Title: Saccharomyces cerevisiae MRPL20, Large ribosomal subunit protein mL58 [P22354]

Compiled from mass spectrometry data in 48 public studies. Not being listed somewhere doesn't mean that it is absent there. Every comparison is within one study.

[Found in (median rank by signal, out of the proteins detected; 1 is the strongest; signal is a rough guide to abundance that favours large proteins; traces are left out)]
• cultured cells  no. 1800 of 3700 (37 studies, middle half 1400 to 2100)
• colonies  no. 1600 of 2500 (1 study)

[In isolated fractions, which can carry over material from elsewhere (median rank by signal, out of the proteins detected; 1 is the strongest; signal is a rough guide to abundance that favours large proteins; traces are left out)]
• cultured cells, mitochondria  no. 290 of 2000 (6 studies, 250 to 680)
• cultured cells, 3,000 g pellet  no. 780 of 3900 (1 study)
• cultured cells, nucleus  no. 850 of 3400 (2 studies, 740 to 960)
• cultured cells, 1,000 g pellet  no. 920 of 3900 (1 study)

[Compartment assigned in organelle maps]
• mitochondrion  yeast cells

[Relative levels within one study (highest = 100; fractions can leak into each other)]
• fractions of cultured cells: crude membranes 100, carbonate-washed membranes 76, whole 54, ER membranes, Rtn1 immunoisolation 37
• fractions of cultured cells: 3,000 g pellet 100, 1,000 g pellet 78, 6,000 g pellet 22

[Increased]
• oleate vs glucose as carbon source — whole cells of Saccharomyces cerevisiae strain BY4741 — 1.6x (n=4)

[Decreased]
• 10 h vs 0 h in sporulation medium — diploid SK1 budding yeast cells — 2.1x (n=3)
• 8 mM DTT (2 h) vs untreated — whole-cell homogenate of Saccharomyces cerevisiae (strain SSY122) cells grown in SCD medium — 1.6x (n=3)

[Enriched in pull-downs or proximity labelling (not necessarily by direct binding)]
• HA-PUB1 WT pull-down vs background control pull-down — anti-HA pull-downs from Saccharomyces cerevisiae cell lysates — 6x (n=5)
• FLAG-tagged Jlp2 pull-down vs HA-tagged Jlp2 control — anti-FLAG pull-downs from Saccharomyces cerevisiae cells — 22x (n=4)
• Aim11-HA pull-down vs empty vector — anti-HA immunoprecipitates from isolated mitochondria of Saccharomyces cerevisiae — quantified only in Aim11-HA (n=2)

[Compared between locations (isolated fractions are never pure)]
• Elo3-isolated ER membranes vs whole cell lysate — Saccharomyces cerevisiae cells expressing Elo3 bait grown in SCD complete medium — 2.3x lower (n=3)
• Rtn1-isolated ER membranes vs whole cell lysate — Saccharomyces cerevisiae cells expressing Rtn1 bait grown in SCD complete medium — 2x lower (n=3)